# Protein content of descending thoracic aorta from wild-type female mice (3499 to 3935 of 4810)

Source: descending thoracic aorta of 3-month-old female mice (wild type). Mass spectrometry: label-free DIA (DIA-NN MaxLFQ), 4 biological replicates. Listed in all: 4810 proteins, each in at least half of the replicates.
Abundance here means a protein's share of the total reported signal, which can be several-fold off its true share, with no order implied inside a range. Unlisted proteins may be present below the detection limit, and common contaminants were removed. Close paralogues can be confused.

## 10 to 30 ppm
2200002D01Rik – RIKEN cDNA 2200002D01 gene
Aaas – Aladin
Abcb10 – ATP-binding cassette sub-family B member 10, mitochondrial
Abraxas2 – BRISC complex subunit Abraxas 2
Acbd5 – Acyl-CoA-binding domain-containing protein 5
Acot7 – Cytosolic acyl coenzyme A thioester hydrolase
Acsm3 – Acyl-coenzyme A synthetase ACSM3, mitochondrial
Acy3 – N-acyl-aromatic-L-amino acid amidohydrolase (carboxylate-forming)
Adcy7 – Adenylate cyclase type 7
Afap1 – Actin filament-associated protein 1
Agap3 – Arf-GAP with GTPase, ANK repeat and PH domain-containing protein 3
Agt – Angiotensinogen
Ahcyl2 – Putative adenosylhomocysteinase 3
Akap8 – A-kinase anchor protein 8
Aldh3b2 – Aldehyde dehydrogenase family 3 member B2
Ambp – Protein AMBP
Ankrd13a – Ankyrin repeat domain-containing protein 13A
Ap3m1 – AP-3 complex subunit mu-1
Apba1 – Amyloid-beta A4 precursor protein-binding family A member 1
Aqr – RNA helicase aquarius
Arhgap10 – Rho GTPase-activating protein 10
Ash2l – Set1/Ash2 histone methyltransferase complex subunit ASH2
Aspa – Aspartoacylase
Aspscr1 – Tether containing UBX domain for GLUT4
Atp6v1c1 – V-type proton ATPase subunit C 1
Babam1 – BRISC and BRCA1-A complex member 1
Bad – Bcl2-associated agonist of cell death
Baz1b – Tyrosine-protein kinase BAZ1B
Bcar1 – Breast cancer anti-estrogen resistance protein 1
Bcas2 – Pre-mRNA-splicing factor SPF27
Bckdk – Branched-chain alpha-ketoacid dehydrogenase kinase
Bdh2 – Dehydrogenase/reductase SDR family member 6
Bmx – Cytoplasmic tyrosine-protein kinase BMX
Bola3 – BolA-like protein 3
Brd4 – Bromodomain-containing protein 4
Brix1 – Ribosome biogenesis protein BRX1 homolog
Bscl2 – Seipin
C1s1 – Complement C1s-1 subcomponent
C5ar1 – C5a anaphylatoxin chemotactic receptor 1
Calcoco1 – Calcium-binding and coiled-coil domain-containing protein 1
Camsap2 – Calmodulin-regulated spectrin-associated protein 2
Cant1 – Soluble calcium-activated nucleotidase 1
Cars2 – Probable cysteine--tRNA ligase, mitochondrial
Casp12 – Caspase-12
Ccdc3 – Coiled-coil domain-containing protein 3
Ccdc43 – Coiled-coil domain-containing protein 43
Ccdc51 – Mitochondrial potassium channel
Cd14 – Monocyte differentiation antigen CD14
Cd248 – Endosialin
Cd5l – CD5 antigen-like
Cd93 – Complement component C1q receptor
Cdc16 – Cell division cycle protein 16 homolog
Cdc26 – Anaphase-promoting complex subunit CDC26
Cdc42ep1 – Cdc42 effector protein 1
Cdc73 – Parafibromin
Cemip2 – Cell surface hyaluronidase
Cfp – Properdin
Chmp7 – Charged multivesicular body protein 7
Ciao2b – Cytosolic iron-sulfur assembly component 2B
Clpb – Mitochondrial disaggregase
Cmbl – Carboxymethylenebutenolidase homolog
Cmtr1 – Cap-specific mRNA (nucleoside-2'-O-)-methyltransferase 1
Cnot3 – CCR4-NOT transcription complex subunit 3
Cnst – Consortin
Col6a5 – Collagen alpha-5(VI) chain
Commd10 – COMM domain-containing protein 10
Commd4 – COMM domain-containing protein 4
Commd5 – COMM domain-containing protein 5
Coq7 – NADPH-dependent 3-demethoxyubiquinone 3-hydroxylase, mitochondrial
Cox20 – Cytochrome c oxidase assembly protein COX20, mitochondrial
Cped1 – Protein Cped1
Cpn1 – Carboxypeptidase N catalytic chain
Cpsf1 – Cleavage and polyadenylation specificity factor subunit 1
Cpxm2 – Inactive carboxypeptidase-like protein X2
Crtc2 – CREB-regulated transcription coactivator 2
Csnk2a2 – Casein kinase II subunit alpha'
Cstf2t – Cleavage stimulation factor subunit 2 tau variant
Cstf3 – Cleavage stimulation factor subunit 3
Ctdp1 – RNA polymerase II subunit A C-terminal domain phosphatase
Ctdsp1 – Carboxy-terminal domain RNA polymerase II polypeptide A small phosphatase 1
Ctnnal1 – Alpha-catulin
Ctnnbl1 – Beta-catenin-like protein 1
Ctsl – Procathepsin L
Cuedc2 – CUE domain-containing protein 2
Cul4a – Cullin-4A
Cul4b – Cullin-4B
Cyp27a1 – Sterol 26-hydroxylase, mitochondrial
Dact3 – Dapper homolog 3
Daglb – Diacylglycerol lipase-beta
Dcaf7 – DDB1- and CUL4-associated factor 7
Dcp1a – mRNA-decapping enzyme 1A
Dcun1d2 – DCN1-like protein 2
Ddx39a – ATP-dependent RNA helicase DDX39A
Derpc – Decreased expression in renal and prostate cancer protein
Dip2a – Disco-interacting protein 2 homolog A
Dip2b – Disco-interacting protein 2 homolog B
Dnajb12 – DnaJ homolog subfamily B member 12
Dnajc24 – DnaJ homolog subfamily C member 24
Dnajc9 – DnaJ homolog subfamily C member 9
Dock11 – Dedicator of cytokinesis protein 11
Dut – Deoxyuridine 5'-triphosphate nucleotidohydrolase
Eef1e1 – Eukaryotic translation elongation factor 1 epsilon-1
Eefsec – Selenocysteine-specific elongation factor
Eif2b4 – Translation initiation factor eIF2B subunit delta
Eif3m – Eukaryotic translation initiation factor 3 subunit M
Elac2 – Zinc phosphodiesterase ELAC protein 2
Elp2 – Elongator complex protein 2
Emc4 – ER membrane protein complex subunit 4
Emc7 – Endoplasmic reticulum membrane protein complex subunit 7
Eno2 – Gamma-enolase
Entpd5 – Ectonucleoside triphosphate diphosphohydrolase 5
Epha3 – Ephrin type-A receptor 3
Ephb2 – Ephrin type-B receptor 2
Eps8l2 – Epidermal growth factor receptor kinase substrate 8-like protein 2
Exoc6b – Exocyst complex component 6B
Exog – Nuclease EXOG, mitochondrial
Exosc6 – Exosome complex component MTR3
Exosc9 – Exosome complex component RRP45
F9 – Coagulation factor IX
Fabp1 – Fatty acid-binding protein, liver
Fadd – FAS-associated death domain protein
Fads3 – Fatty acid desaturase 3
Fam114a2 – Protein FAM114A2
Fam171a1 – Family with sequence similarity 171, member A1
Fam177a1 – Protein FAM177A1
Fam91a1 – Protein FAM91A1
Farp1 – FERM, ARHGEF and pleckstrin domain-containing protein 1
Fbxo22 – F-box only protein 22
Fbxo30 – F-box only protein 30
Fbxo4 – F-box only protein 4
Fbxo6 – F-box only protein 6
Fcn1 – Ficolin-1
Fcsk – L-fucose kinase
Fer – Tyrosine-protein kinase Fer
Fndc3b – Fibronectin type III domain-containing protein 3B
Fscn1 – Fascin
Fto – Alpha-ketoglutarate-dependent dioxygenase FTO
Fyn – Tyrosine-protein kinase Fyn
Gak – Cyclin-G-associated kinase
Galns – N-acetylgalactosamine-6-sulfatase
Galnt16 – Polypeptide N-acetylgalactosaminyltransferase 16
Gbf1 – Golgi-specific brefeldin A-resistance guanine nucleotide exchange factor 1
Gbp3 – Guanylate-binding protein 3
Gbp9 – Guanylate-binding protein 9
Gfpt1 – Glutamine--fructose-6-phosphate aminotransferase [isomerizing] 1
Gga1 – ADP-ribosylation factor-binding protein GGA1
Gigyf2 – GRB10-interacting GYF protein 2
Gipc1 – PDZ domain-containing protein GIPC1
Gne – Bifunctional UDP-N-acetylglucosamine 2-epimerase/N-acetylmannosamine kinase
Gnl1 – Guanine nucleotide-binding protein-like 1
Gnpda2 – Glucosamine-6-phosphate deaminase 2
Golga7 – Golgin subfamily A member 7
Golm2 – Protein GOLM2
Gpam – Glycerol-3-phosphate acyltransferase 1, mitochondrial
Gpsm3 – G-protein-signaling modulator 3
Gripap1 – GRIP1-associated protein 1
Gsdmd – Gasdermin-D
Gtf3c2 – General transcription factor 3C polypeptide 2
H2-Eb1 – H-2 class II histocompatibility antigen, E-B beta chain
Hacd3 – Very-long-chain (3R)-3-hydroxyacyl-CoA dehydratase 3
Hars2 – Histidine--tRNA ligase, mitochondrial
Hax1 – HCLS1-associated protein X-1
Hdhd5 – Haloacid dehalogenase-like hydrolase domain-containing 5
Hectd3 – E3 ubiquitin-protein ligase HECTD3
Hexim1 – Protein HEXIM1
Hnrnph2 – Heterogeneous nuclear ribonucleoprotein H2
Homer3 – Homer protein homolog 3
Hp – Haptoglobin
Hrc – Histidine rich calcium binding protein, isoform CRA_a
Htatsf1 – 17S U2 SnRNP complex component HTATSF1
Hyal2 – Hyaluronidase-2
Hycc1 – Hyccin
Ifi47 – GTP-binding protein
Igfals – Insulin-like growth factor-binding protein complex acid labile subunit
Igfbp6 – Insulin-like growth factor-binding protein 6
Ikbkb – Inhibitor of nuclear factor kappa-B kinase subunit beta
Ikbkg – NF-kappa-B essential modulator
Il1rap – Interleukin-1 receptor accessory protein
Impact – Protein IMPACT
Insr – Insulin receptor
Itga6 – Integrin alpha-6
Jcad – Junctional cadherin 5-associated protein
Jup – Junction plakoglobin
Kank4 – KN motif and ankyrin repeat domain-containing protein 4
Kat7 – Histone acetyltransferase KAT7
Kcmf1 – E3 ubiquitin-protein ligase KCMF1
Kif1b – Kinesin-like protein KIF1B
Kif2a – Kinesin-like protein KIF2A
Klc3 – Kinesin light chain 3
Kyat1 – Kynurenine--oxoglutarate transaminase 1
Lamtor2 – Ragulator complex protein LAMTOR2
Larp7 – La-related protein 7
Llgl1 – Lethal(2) giant larvae protein homolog 1
Lman2l – VIP36-like protein
Lmo7 – Protein Lmo7
Lnpk – Endoplasmic reticulum junction formation protein lunapark
Lrch3 – DISP complex protein LRCH3
Lrrc40 – Leucine-rich repeat-containing protein 40
Ltbp3 – Latent-transforming growth factor beta-binding protein 3
Man1a2 – Mannosyl-oligosaccharide 1,2-alpha-mannosidase IB
Mapk9 – Mitogen-activated protein kinase 9
Mapkapk2 – MAP kinase-activated protein kinase 2
Mark2 – Serine/threonine-protein kinase MARK2
Mgat1 – Alpha-1,3-mannosyl-glycoprotein 2-beta-N-acetylglucosaminyltransferase
Mien1 – Migration and invasion enhancer 1
Mindy1 – Ubiquitin carboxyl-terminal hydrolase MINDY-1
Mipep – Mitochondrial intermediate peptidase
Mlst8 – Target of rapamycin complex subunit LST8
Mme – Neprilysin
Mmgt1 – ER membrane protein complex subunit 5
Mndal – Myeloid cell nuclear differentiation antigen-like protein
Morf4l2 – Mortality factor 4-like protein 2
Mrpl14 – Large ribosomal subunit protein uL14m
Mrpl17 – Large ribosomal subunit protein bL17m
Mrpl38 – Large ribosomal subunit protein mL38
Mrpl49 – Large ribosomal subunit protein mL49
Mrpl53 – Large ribosomal subunit protein mL53
Mrpl58 – Large ribosomal subunit protein mL62
Mrps10 – Small ribosomal subunit protein uS10m
Mrps15 – Small ribosomal subunit protein uS15m
Mrps31 – Small ribosomal subunit protein mS31
Mrrf – Ribosome-recycling factor, mitochondrial
Mrtfb – Myocardin-related transcription factor B
Mtfp1 – Mitochondrial fission process protein 1
Mtm1 – Myotubularin
Mtrex – Exosome RNA helicase MTR4
Myo9b – Unconventional myosin-IXb
Nab1 – NGFI-A-binding protein 1
Nat2 – Arylamine N-acetyltransferase 2
Nbas – Protein Nbas
Nceh1 – Neutral cholesterol ester hydrolase 1
Ncor2 – Nuclear receptor corepressor 2
Nelfa – Negative elongation factor A
Nemp1 – Nuclear envelope integral membrane protein 1
Nfat5 – Nuclear factor of activated T-cells 5
Nfyc – Nuclear transcription factor Y subunit gamma
Ngef – Ephexin-1
Nhsl2 – NHS-like protein 2
Nisch – Nischarin
Nln – Neurolysin, mitochondrial
Npl – N-acetylneuraminate lyase
Nradd – Death domain-containing membrane protein NRADD
Nrbp1 – Nuclear receptor-binding protein
Nrbp2 – Nuclear receptor-binding protein 2
Nudt13 – NAD(P)H pyrophosphatase NUDT13, mitochondrial
Nudt19 – Acyl-coenzyme A diphosphatase NUDT19
Nudt9 – ADP-ribose pyrophosphatase, mitochondrial
Nup43 – Nucleoporin Nup43
Nup50 – Nuclear pore complex protein Nup50
Obsl1 – Obscurin-like protein 1
Ogfr – Opioid growth factor receptor
Os9 – Protein OS-9
Osbpl8 – Oxysterol-binding protein-related protein 8
Otud4 – OTU domain-containing protein 4
Otud7b – OTU domain-containing protein 7B
Oxnad1 – Oxidoreductase NAD-binding domain-containing protein 1
Oxr1 – Oxidation resistance protein 1
Pacs1 – Phosphofurin acidic cluster sorting protein 1
Pank4 – 4'-phosphopantetheine phosphatase
Papss2 – Bifunctional 3'-phosphoadenosine 5'-phosphosulfate synthase 2
Parp12 – Protein mono-ADP-ribosyltransferase PARP12
Parvb – Beta-parvin
Pcdhgc3 – Protein Pcdhgc3
Pcsk1n – ProSAAS
Pde12 – 2',5'-phosphodiesterase 12
Pdk1 – [Pyruvate dehydrogenase (acetyl-transferring)] kinase isozyme 1, mitochondrial
Pds5a – Sister chromatid cohesion protein PDS5 homolog A
Pelp1 – Proline-, glutamic acid- and leucine-rich protein 1
Pex14 – Peroxisomal membrane protein PEX14
Phactr4 – Phosphatase and actin regulator 4
Phkb – Phosphorylase b kinase regulatory subunit beta
Phldb2 – Pleckstrin homology-like domain family B member 2
Phykpl – 5-phosphohydroxy-L-lysine phospho-lyase
Pid1 – PTB-containing, cubilin and LRP1-interacting protein
Pik3c2a – Phosphatidylinositol 4-phosphate 3-kinase C2 domain-containing subunit alpha
Pip4k2b – Phosphatidylinositol 5-phosphate 4-kinase type-2 beta
Pip4k2c – Phosphatidylinositol 5-phosphate 4-kinase type-2 gamma
Pithd1 – PITH domain-containing protein 1
Plekha2 – Pleckstrin homology domain-containing family A member 2
Plrg1 – Pleiotropic regulator 1
Plxna1 – Plexin-A1
Pnpla8 – Calcium-independent phospholipase A2-gamma
Polr2a – DNA-directed RNA polymerase II subunit RPB1
Polr2c – DNA-directed RNA polymerase II subunit RPB3
Polr2d – DNA-directed RNA polymerase II subunit RPB4
Polr2m – DNA-directed RNA polymerase II subunit GRINL1A
Ppcs – Phosphopantothenate--cysteine ligase
Ppp1r3d – Protein phosphatase 1 regulatory subunit
Ppp2r1b – Serine/threonine-protein phosphatase 2A 65 kDa regulatory subunit A beta isoform
Ppp2r5c – Serine/threonine-protein phosphatase 2A 56 kDa regulatory subunit gamma isoform
Ppp2r5d – Protein Ppp2r5d
Ppp6r1 – Serine/threonine-protein phosphatase 6 regulatory subunit 1
Prpf6 – Pre-mRNA-processing factor 6
Psat1 – Phosphoserine aminotransferase
Ptbp2 – Polypyrimidine tract-binding protein 2
Ptpn1 – Tyrosine-protein phosphatase non-receptor type 1
Ptprc – Receptor-type tyrosine-protein phosphatase C
Ptprj – Receptor-type tyrosine-protein phosphatase eta
Pycr1 – Pyrroline-5-carboxylate reductase 1, mitochondrial
Qtrt2 – Queuine tRNA-ribosyltransferase accessory subunit 2
Rab31 – Ras-related protein Rab-31
Rabgap1 – Rab GTPase-activating protein 1
Raph1 – Protein Raph1
Raver1 – Ribonucleoprotein PTB-binding 1
Rbck1 – RanBP-type and C3HC4-type zinc finger-containing protein 1
Rbm12 – RNA-binding protein 12
Rbp4 – Retinol-binding protein 4
Rbsn – Rabenosyn-5
Rdh13 – Retinol dehydrogenase 13
Rgs10 – Regulator of G-protein signaling 10
Rmdn2 – Regulator of microtubule dynamics protein 2
Rnaset2 – Ribonuclease T2
Rnf11 – RING finger protein 11
Rnf213 – E3 ubiquitin-protein ligase RNF213
Romo1 – Reactive oxygen species modulator 1
Rpa2 – Replication protein A 32 kDa subunit
Rpap3 – RNA polymerase II-associated protein 3
Rpia – Ribose-5-phosphate isomerase
Rps6ka5 – Ribosomal protein S6 kinase alpha-5
Rsl1d1 – Ribosomal L1 domain-containing protein 1
Rtf1 – RNA polymerase-associated protein RTF1 homolog
S100b – Protein S100-B
Sap130 – Histone deacetylase complex subunit SAP130
Saraf – Store-operated calcium entry-associated regulatory factor
Sars2 – Serine--tRNA ligase, mitochondrial
Scfd2 – Sec1 family domain-containing protein 2
Sdc4 – Syndecan-4
Sdcbp – Syntenin-1
Sec24a – Protein transport protein Sec24A
Seh1l – Nucleoporin SEH1
Selenon – Selenoprotein N
Serhl – Serine hydrolase-like protein
Serpina10 – Protein Z-dependent protease inhibitor
Setd3 – Actin-histidine N-methyltransferase
Sf3b4 – Splicing factor 3B subunit 4
Sfrp1 – Secreted frizzled-related protein 1
Sfxn5 – Sideroflexin-5
Sgsh – Heparan N-sulfatase
Sh3kbp1 – SH3 domain-containing kinase-binding protein 1
Sil1 – Nucleotide exchange factor SIL1
Skt – Sickle tail protein
Slc12a2 – Solute carrier family 12 member 2
Slc12a7 – Solute carrier family 12 member 7
Slc14a1 – Urea transporter 1
Slc25a32 – Solute carrier family 25 member 32
Slc27a4 – Long-chain fatty acid transport protein 4
Slc9a1 – Sodium/hydrogen exchanger 1
Slc9a6 – Sodium/hydrogen exchanger 6
Smarcb1 – SWI/SNF-related matrix-associated actin-dependent regulator of chromatin subfamily B member 1
Smarcd2 – SWI/SNF-related matrix-associated actin-dependent regulator of chromatin subfamily D member 2
Smarcd3 – SWI/SNF-related matrix-associated actin-dependent regulator of chromatin subfamily D member 3
Smpd1 – Sphingomyelin phosphodiesterase
Smpd2 – Sphingomyelin phosphodiesterase 2
Snap47 – Synaptosomal-associated protein 47
Snx33 – Sorting nexin-33
Sorcs2 – VPS10 domain-containing receptor SorCS2
Spag7 – Sperm-associated antigen 7
Sparcl1 – SPARC-like protein 1
Specc1l – Cytospin-A
Spns1 – Protein spinster homolog 1
Sptlc1 – Serine palmitoyltransferase 1
Sqstm1 – Sequestosome-1
Ssbp3 – Single-stranded DNA-binding protein 3
Stam2 – Signal transducing adapter molecule 2
Stk10 – Serine/threonine-protein kinase 10
Stk3 – Serine/threonine-protein kinase 3
Stk39 – STE20/SPS1-related proline-alanine-rich protein kinase
Strn4 – Striatin-4
Stx18 – Syntaxin-18
Stx2 – Syntaxin-2
Stx6 – Syntaxin-6
Stx8 – Syntaxin-8
Sun1 – SUN domain-containing protein 1
Svip – Small VCP/p97-interacting protein
Tapt1 – Transmembrane anterior posterior transformation protein 1
Tax1bp1 – Tax1-binding protein 1 homolog
Tbc1d1 – TBC1 domain family member 1
Tbc1d9b – TBC1 domain family member 9B
Tbcel – Tubulin-specific chaperone cofactor E-like protein
Tecpr1 – Tectonin beta-propeller repeat-containing protein 1
Tfrc – Transferrin receptor protein 1
Thoc6 – THO complex subunit 6 homolog
Thtpa – Thiamine-triphosphatase
Timm29 – Mitochondrial import inner membrane translocase subunit Tim29
Tle3 – Transducin-like enhancer protein 3
Tm9sf1 – Transmembrane 9 superfamily member 1
Tmbim6 – Bax inhibitor 1
Tmed3 – Transmembrane emp24 domain-containing protein 3
Tmem126b – Complex I assembly factor TMEM126B, mitochondrial
Tmem263 – Transmembrane protein 263
Tmem41b – Transmembrane protein 41B
Tmem87b – Transmembrane protein 87B
Tmlhe – Trimethyllysine dioxygenase, mitochondrial
Tomm22 – Mitochondrial import receptor subunit TOM22 homolog
Tprg1l – Tumor protein p63-regulated gene 1-like protein
Trappc11 – Trafficking protein particle complex subunit 11
Trappc2 – Trafficking protein particle complex subunit 2
Tspan14 – Tetraspanin-14
Tspan4 – Tetraspanin-4
Ttc39b – Tetratricopeptide repeat protein 39B
Ttn – Titin
Tuba8 – Tubulin alpha-8 chain
Tubg1 – Tubulin gamma-1 chain
Ube2g1 – Ubiquitin-conjugating enzyme E2 G1
Ube2j1 – Ubiquitin-conjugating enzyme E2 J1
Ubp1 – Upstream-binding protein 1
Ubr1 – E3 ubiquitin-protein ligase UBR1
Ubtd2 – Ubiquitin domain-containing protein 2
Uckl1 – Uridine-cytidine kinase-like 1
Ucp3 – Putative mitochondrial transporter UCP3
Uevld – Ubiquitin-conjugating enzyme E2 variant 3
Uros – Uroporphyrinogen-III synthase
Usp10 – Ubiquitin carboxyl-terminal hydrolase 10
Usp4 – Ubiquitin carboxyl-terminal hydrolase 4
Usp8 – Ubiquitin carboxyl-terminal hydrolase 8
Vma22 – Vacuolar ATPase assembly protein VMA22
Vps11 – Vacuolar protein sorting-associated protein 11 homolog
Vps53 – Vacuolar protein sorting-associated protein 53 homolog
Vrk1 – Serine/threonine-protein kinase VRK1
Washc5 – WASH complex subunit 5
Wdr12 – Ribosome biogenesis protein WDR12
Wdr18 – WD repeat-containing protein 18
Wdr26 – WD repeat-containing protein 26
Wdr37 – WD repeat-containing protein 37
Xirp1 – Isoform of O70373, Xin actin-binding repeat-containing protein 1
Yif1b – Protein YIF1B
Ylpm1 – Isoform of Q9R0I7, YLP motif-containing protein 1
Yy1 – Transcriptional repressor protein YY1
Zbtb20 – Zinc finger and BTB domain-containing protein 20
Zc3h15 – Zinc finger CCCH domain-containing protein 15
Zc3h18 – Zinc finger CCCH domain-containing protein 18
Zc3h4 – Zinc finger CCCH domain-containing protein 4
Zc3h7b – Protein Zc3h7b
Zdhhc5 – Palmitoyltransferase ZDHHC5
Zhx3 – Zinc fingers and homeoboxes protein 3
Zranb2 – Zinc finger Ran-binding domain-containing protein 2
Zw10 – Centromere/kinetochore protein zw10 homolog